## SEED MATURATION PROTEIN 1 (SMP1) in Arabidopsis thaliana

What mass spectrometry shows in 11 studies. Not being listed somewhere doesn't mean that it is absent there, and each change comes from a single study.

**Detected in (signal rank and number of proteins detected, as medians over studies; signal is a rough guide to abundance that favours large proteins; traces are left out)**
- dry seed [rank 140 of 2800 (1 study)]
- seed [rank 570 of 7800 (1 study)]
- whole plant [rank 6900 of 10000 (1 study)]

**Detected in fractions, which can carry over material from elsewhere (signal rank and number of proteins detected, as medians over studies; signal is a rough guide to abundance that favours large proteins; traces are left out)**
- seed, heat-stable proteome [rank 42 of 250 (1 study)]
- seed, monosomes [rank 210 of 5900 (1 study)]
- germinating seed, heat-stable proteome [rank 90 of 490 (1 study)]

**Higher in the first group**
- Cvi-0 vs Col-0, imbibed seeds, polysomal fraction [seeds of Arabidopsis thaliana accession Cvi-0 vs seeds of Arabidopsis thaliana accession Col-0]: 14x (n=3)

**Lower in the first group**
- YFP-AFP2 overexpression vs Col-0 wild type [dry seeds of Arabidopsis thaliana]: 1.6x (n=3)
- imbibed (48 h) vs freshly harvested seeds, polysomal fraction [seeds of Arabidopsis thaliana accession Col-0]: 37x (n=3)
- 12 h white light vs 0 h (etiolated) [whole seedlings of Arabidopsis thaliana Col-0 grown 3 days in the dark]: 1.8x (n=3)
- 24 h white light vs 0 h (etiolated) [whole seedlings of Arabidopsis thaliana Col-0 grown 3 days in the dark]: 3.3x (n=3)
- 48 h white light vs 0 h (etiolated) [whole seedlings of Arabidopsis thaliana Col-0 grown 3 days in the dark]: 7.3x (n=3)
- 72 h white light vs 0 h (etiolated) [whole seedlings of Arabidopsis thaliana Col-0 grown 3 days in the dark]: 8.2x (n=3)
- 96 h white light vs 0 h (etiolated) [whole seedlings of Arabidopsis thaliana Col-0 grown 3 days in the dark]: 9.5x (n=3)

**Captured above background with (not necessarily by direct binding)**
- nuclear TurboID-YFP-NLS vs wild type, both with 50 µM biotin for 3 h [streptavidin pull-downs from 5-day-old Arabidopsis thaliana seedlings]: quantified only in nuclear TbID 3 h (n=3)
- GBPL3-TurboID-3HA pull-down vs wild-type control pull-down [streptavidin pull-downs from biotin-treated 7-day-old Arabidopsis thaliana seedlings]: quantified only in GBPL3 bait (n=2)
- ACINUS-TurboID vs TurboID-YFP control [streptavidin pull-downs from 10-day-old Arabidopsis thaliana seedlings]: 24x (n=3)
- ACINUSΔRSB-TurboID vs TurboID-YFP control [streptavidin pull-downs from 10-day-old Arabidopsis thaliana seedlings]: 8.4x (n=3)
- PININ-TurboID vs TurboID-YFP control [streptavidin pull-downs from 10-day-old Arabidopsis thaliana seedlings]: quantified only in PININ-TurboID (n=3)
- SR45-TurboID vs TurboID-YFP control [streptavidin pull-downs from 10-day-old Arabidopsis thaliana seedlings]: 24x (n=3)
- ACINUS-VENUS-TurboID pull-down vs YFP-TurboID control pull-down [anti-GFP pull-downs from nucleus-enriched extracts of 10-day-old Arabidopsis thaliana seedlings]: quantified only in ACINUS bait (n=3)
- ACINUS ΔRSB-TurboID pull-down vs YFP-TurboID control [streptavidin pull-downs from biotin-treated Arabidopsis thaliana seedlings expressing TurboID fusions]: 2.4x (n=3)
- RSB-TurboID pull-down vs YFP-TurboID control [streptavidin pull-downs from biotin-treated Arabidopsis thaliana seedlings expressing TurboID fusions]: 5.9x (n=3)